## Homo sapiens F12 – Coagulation factor XII [P00748]

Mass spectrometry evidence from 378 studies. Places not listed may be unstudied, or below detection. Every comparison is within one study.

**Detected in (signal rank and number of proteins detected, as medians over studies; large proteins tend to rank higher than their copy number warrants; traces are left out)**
drain fluid	no. 81 of 1500 (1 study)
surgical drain fluid	no. 130 of 1700 (1 study)
amniotic fluid	no. 160 of 1700 (2 studies, 80 to 240)
kidney perfusate	no. 70 of 310 (1 study)
follicular fluid	no. 100 of 590 (2 studies, 99 to 110)
synovial fluid	no. 90 of 310 (3 studies, 71 to 140)
blood serum	no. 98 of 320 (35 studies, middle half 87 to 120)
blood plasma	no. 100 of 320 (72 studies, middle half 86 to 120)
aortic valve	no. 360 of 3800 (1 study)
aqueous humor	no. 170 of 740 (6 studies, 90 to 240)
blood plasma (Homo sapiens with Severe acute respiratory syndrome coronavirus 2)	no. 110 of 290 (1 study)
wound fluid	no. 190 of 750 (1 study)
platelet-rich fibrin	no. 92 of 180 (1 study)
sonicate fluid	no. 300 of 1900 (2 studies, 290 to 310)
cerebrospinal fluid	no. 180 of 650 (31 studies, middle half 160 to 210)
bile	no. 340 of 2000 (2 studies, 290 to 390)
uterine fluid	no. 380 of 2400 (1 study)
vitreous humor	no. 200 of 560 (3 studies, 71 to 370)
synovial membrane	no. 720 of 7000 (1 study)
exhaled breath condensate	no. 150 of 270 (1 study)
meninges	no. 500 of 3100 (1 study)
gingival crevicular fluid	no. 270 of 880 (1 study)
bronchoalveolar lavage fluid	no. 400 of 1800 (5 studies, 270 to 1500)
seroma fluid	no. 140 of 210 (1 study)
mural thrombus	no. 420 of 1700 (1 study)
skull bone marrow	no. 770 of 4300 (1 study)
blood	no. 310 of 710 (3 studies, 300 to 1200)
mitral valve	no. 530 of 1900 (2 studies, 230 to 820)
tear fluid and conjunctival cells	no. 420 of 1100 (1 study)
mammary gland	no. 400 of 950 (1 study)
carotid atherosclerotic plaque	no. 730 of 3000 (2 studies, 440 to 1000)
bronchoalveolar lavage fluid (Homo sapiens with Severe acute respiratory syndrome coronavirus 2)	no. 360 of 720 (1 study)
dermal interstitial fluid	no. 440 of 900 (1 study)
trigeminal ganglion	no. 710 of 2300 (1 study)
tear fluid	no. 830 of 3000 (5 studies, 580 to 1900)
ocular surface	no. 610 of 1600 (1 study)
left atrium	no. 1100 of 5300 (1 study)
femoral artery	no. 930 of 3600 (1 study)
urine	no. 600 of 1500 (9 studies, middle half 430 to 980)
NP/inner annulus fibrosus	no. 500 of 990 (1 study)
liver metastasis	no. 1300 of 7000 (1 study)
metastatic pancreatic ductal adenocarcinoma tumor	no. 1400 of 7000 (1 study)
right atrium	no. 1200 of 5200 (2 studies, 1100 to 1300)
gingival crevicular fluid (Homo sapiens with microbial community)	no. 830 of 2500 (1 study)
carotid artery	no. 790 of 2200 (1 study)
outer annulus fibrosus	no. 710 of 1500 (1 study)
lung	no. 1400 of 5800 (5 studies, 810 to 2800)
lymph node perfusate	no. 720 of 1500 (1 study)
pancreatic stroma	no. 1400 of 5300 (1 study)
dental pulp	no. 590 of 870 (1 study)
red blood cells	no. 620 of 930 (1 study)
subcutaneous adipose tissue	no. 1400 of 4800 (2 studies, 1200 to 1600)
thoracic aorta	no. 1700 of 6800 (1 study)
pancreatic tumor	no. 1500 of 5100 (4 studies, 720 to 4100)
soleus muscle	no. 1400 of 4700 (2 studies, 600 to 2300)
pancreatic tumor stroma	no. 930 of 1900 (1 study)
embryo	no. 740 of 1200 (1 study)
seminal vesicle	no. 950 of 1800 (1 study)
breast	no. 1100 of 2600 (5 studies, 480 to 1800)
thrombus	no. 1100 of 2300 (1 study)
skull	no. 1500 of 4200 (2 studies, 390 to 2600)
ovarian carcinoma	no. 1600 of 4400 (1 study)
anus	no. 1300 of 2600 (1 study)
right atrial appendage	no. 1600 of 3900 (1 study)
lung tumor	no. 2000 of 5900 (2 studies, 1800 to 2200)
heart left ventricle	no. 2000 of 5600 (2 studies, 1800 to 2200)
infrarenal aorta	no. 1300 of 2300 (1 study)
lymph node	no. 1200 of 2000 (1 study)
skin	no. 1600 of 3600 (8 studies, middle half 1300 to 1900)
kidney tubulointerstitium	no. 2200 of 6800 (1 study)
olfactory mucosa	no. 1600 of 3300 (1 study)
colon	no. 1900 of 4600 (4 studies, 600 to 2600)
medulloblastoma tumor	no. 2500 of 8300 (1 study)
muscle-tendon tissue	no. 1500 of 3000 (1 study)
placenta	no. 1300 of 2000 (2 studies, 850 to 1700)
left ventricle	no. 2200 of 5600 (4 studies, 1700 to 3200)
ovary	no. 1400 of 2300 (1 study)
skeletal muscle	no. 1500 of 2700 (3 studies, 1400 to 1800)
left atrial appendage	no. 1400 of 2200 (1 study)
paraganglioma	no. 1800 of 3500 (1 study)
hepatocytes	no. 1800 of 3500 (7 studies, 1000 to 2400)
heart	no. 2100 of 4300 (2 studies, 1900 to 2300)
ECRF24 cells	no. 1900 of 3300 (1 study)
medulloblastoma	no. 2900 of 7700 (2 studies, 2400 to 3300)
primary hepatocytes	no. 2400 of 5400 (2 studies, 2200 to 2700)
liver	no. 2300 of 4800 (17 studies, middle half 2000 to 2600)
stratum corneum	no. 2000 of 3500 (1 study)
head and neck squamous cell carcinoma tumor	no. 3300 of 9200 (1 study)
visceral adipose tissue	no. 1700 of 2500 (1 study)
prostate	no. 1700 of 2500 (3 studies, 1300 to 4400)
esophagus	no. 2700 of 5900 (2 studies, 1900 to 3400)
left ventricle myocardium	no. 1900 of 2800 (1 study)
ovarian tumor	no. 3000 of 7300 (3 studies, 2000 to 4700)
tonsil	no. 2100 of 3600 (2 studies, 910 to 3400)
pancreatic neuroendocrine neoplasm	no. 3000 of 7000 (1 study)
melanoma	no. 2900 of 6100 (2 studies, 2100 to 3600)
oral squamous cell carcinoma	no. 2500 of 4600 (1 study)
pelvis bone marrow	no. 2800 of 5500 (1 study)
exocrine pancreas parenchyma	no. 2900 of 5900 (1 study)
myocardium	no. 3000 of 6000 (1 study)
adrenal gland	no. 3300 of 6900 (2 studies, 3000 to 3600)
hepatocyte spheroids	no. 2400 of 3700 (1 study)
naive T cells	no. 2900 of 5400 (1 study)
breast tumor	no. 2600 of 3900 (2 studies, 1800 to 3400)
urinary bladder	no. 2800 of 4600 (1 study)
tumor	no. 3300 of 6200 (1 study)
liver spheroids	no. 3300 of 5900 (1 study)
pleura	no. 3300 of 5500 (1 study)
interventricular septum	no. 3500 of 5400 (1 study)
peripheral blood mononuclear cells	no. 4000 of 6600 (1 study)
colon mucosa	no. 3400 of 4900 (1 study)
jejunal mucosa	no. 4000 of 6400 (1 study)
colorectal tumor	no. 5400 of 10000 (1 study)

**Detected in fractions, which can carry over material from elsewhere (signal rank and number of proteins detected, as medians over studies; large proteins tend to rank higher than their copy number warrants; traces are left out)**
blood plasma, bead-enriched proteins	no. 20 of 240 (1 study)
pericardial fluid, depleted of abundant proteins	no. 25 of 380 (1 study)
amniotic fluid, depleted of abundant proteins (Homo sapiens with Human cytomegalovirus)	no. 56 of 960 (1 study)
synovial fluid, depleted of abundant proteins	no. 43 of 350 (1 study)
blood serum, pH 7 aqueous phase fraction	no. 32 of 170 (1 study)
blood plasma, depleted of abundant proteins (Homo sapiens with Salmonella enterica)	no. 49 of 350 (1 study)
blood serum, depleted of abundant proteins	no. 61 of 500 (14 studies, middle half 54 to 73)
ascites, depleted of abundant proteins	no. 61 of 420 (1 study)
blood plasma, depleted of abundant proteins	no. 73 of 580 (29 studies, middle half 51 to 86)
kidney machine perfusate, depleted of abundant proteins	no. 76 of 600 (1 study)
blood serum, pH 11 aqueous phase fraction	no. 42 of 180 (1 study)
cerebrospinal fluid, bead-enriched fraction	no. 160 of 1500 (1 study)
aqueous humor, depleted of abundant proteins	no. 110 of 530 (1 study)
blood, depleted of abundant proteins	no. 160 of 710 (1 study)
cerebrospinal fluid, depleted of abundant proteins	no. 180 of 750 (3 studies, 140 to 390)
blood serum, extracellular vesicles	no. 160 of 580 (2 studies, 110 to 210)
blood plasma, extracellular vesicles	no. 190 of 870 (6 studies, 80 to 610)
cerebrospinal fluid, extracellular vesicles	no. 240 of 1300 (1 study)
bronchoalveolar lavage fluid, depleted of abundant proteins	no. 300 of 1700 (1 study)
platelets, secretome	no. 340 of 1900 (1 study)
amniotic fluid, extracellular vesicles	no. 820 of 4100 (2 studies, 380 to 1300)
liver, microsomes	no. 960 of 3800 (1 study)

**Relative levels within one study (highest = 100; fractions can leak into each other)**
hepatocytes 100, Kupffer cells 1
fractions of blood plasma: depleted of abundant proteins 100, whole 44, extracellular vesicles 20

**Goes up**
extracellular vesicles isolated from human amniotic fluid | term vs second trimester gestation | 1.9-fold (n=6)
blood plasma of children | MIS-C fully recovered vs MIS-C acute stage | 1.6-fold (n=8)
immunodepleted blood serum of advanced melanoma patients before anti-PD1 therapy | responders vs non-responders to anti-PD1 therapy, baseline samples | 1.8-fold (n=20)
cerebrospinal fluid from human patients | subarachnoid hemorrhage vs control | 1.7-fold (n=4)
fresh-frozen tumour tissue from patients with liver or bile duct cancers | hepatocellular carcinoma vs intrahepatic cholangiocarcinoma on normal liver | 38-fold (n=6)
urine of adult people | CKD stage 5 vs healthy controls | 4.5-fold (n=6)
urine of adult people | CKD stage 5 vs CKD stage 1 | 6.6-fold (n=9)
urine of people in living kidney transplantation | recipients 4 weeks after transplantation vs donors before transplantation | 4.6-fold (n=23)
tissue-engineered human veins | reconditioning with whole blood vs decellularized | 2.2-fold (n=15)
vitreous humor of patients undergoing vitrectomy, depleted of abundant proteins | proliferative diabetic retinopathy vs idiopathic epiretinal membrane | 1.9-fold (n=4)
vitreous humor of patients undergoing vitrectomy, depleted of abundant proteins | proliferative diabetic retinopathy vs age-related macular degeneration | 1.9-fold (n=3)

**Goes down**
adrenal gland tissue from children | adrenocortical tumour vs normal adrenal tissue | 2-fold (n=32)
blood plasma of children, depleted of 12 abundant proteins | bacterial infection vs viral infection | 1.6-fold (n=38)
blood plasma of children | MIS-C acute stage vs febrile viral infection | 1.6-fold (n=16)
large extracellular vesicles isolated from blood plasma of healthy adults | 7 days storage vs immediate processing, citrate tube | 11-fold (n=3)
serum from mothers in a mother-infant cohort | 3 months postpartum vs third trimester of pregnancy | 1.8-fold (n=22)
serum from human adults | ARDS vs healthy controls | 2-fold (n=5)
serum from human adults | ventilator-associated pneumonia vs healthy controls | 2.1-fold (n=4)
surgically resected breast tissue from patients with triple-negative breast cancer | triple-negative breast tumor vs matched adjacent non-tumor tissue | 3.1-fold (n=9)
cerebrospinal fluid from human donors | 0.1% blood spike-in vs no blood | 1.9-fold (n=4)
culture medium of differentiated human HepaRG cells | 5 µM tebufenpyrad (24 h) vs DMSO solvent control | 2.1-fold (n=3)
culture medium of differentiated human HepaRG cells | 10 µM tebufenpyrad (24 h) vs DMSO solvent control | 7.2-fold (n=3)
culture medium of differentiated human HepaRG cells | 10 µM tebufenpyrad vs DMSO solvent control, 8 h | 2.3-fold (n=3)
culture medium of differentiated human HepaRG cells | 10 µM tebufenpyrad vs DMSO solvent control, 24 h | 2.9-fold (n=3)
formalin-fixed paraffin-embedded liver tissue from patients with hepatocellular carcinoma | lymphocyte-rich hepatocellular carcinoma vs adjacent normal tissue | 1.7-fold (n=13)
RIPA-soluble protein fraction of human liver tissue | severe alcohol-related hepatitis vs healthy liver | 2.4-fold (n=11)
RIPA-soluble protein fraction of human liver tissue | alcohol-related cirrhosis vs healthy liver | 2.7-fold (n=11)
lung tissue of non-small cell lung cancer patients | lung tumor vs normal tumor-adjacent tissue | 1.7-fold (n=25)
sonicate fluid from arthroplasty components removed at revision surgery from people | periprosthetic joint infection vs non-infectious arthroplasty failure | 1.8-fold (n=24)

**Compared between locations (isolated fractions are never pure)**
guanidine-HCl extracts of thoracic aortic aneurysm tissue from patients | anion exchange late peak vs protein extract | 12-fold lower (n=4)
Homo sapiens ascites | EV-rich SEC fraction vs bulk protein SEC fraction | 18-fold lower (n=12)
Homo sapiens | hepatic stellate cells vs hepatocytes | quantified only in Hepatocytes (n=3)
Homo sapiens | liver sinusoidal endothelial cells vs hepatocytes | quantified only in Hepatocytes (n=3)
Homo sapiens | stroma vs tumor epithelium | 5.2-fold higher (n=15)
Homo sapiens | subacromial bursa vs supraspinatus tendon | 2.6-fold lower (n=7)